# mitochondrial ribosomal protein L13 (MRPL13), Equus caballus

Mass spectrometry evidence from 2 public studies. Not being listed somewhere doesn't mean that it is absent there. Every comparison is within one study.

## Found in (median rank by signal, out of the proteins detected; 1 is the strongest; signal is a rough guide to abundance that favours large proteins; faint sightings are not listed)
left ventricle; #1600 of 3600 (2 studies, 1300 to 1900)
left atrium; #1700 of 3800 (2 studies, 1500 to 1900)
right ventricle; #2000 of 4600 (1 study)
right atrium; #2200 of 3900 (2 studies, 1800 to 2500)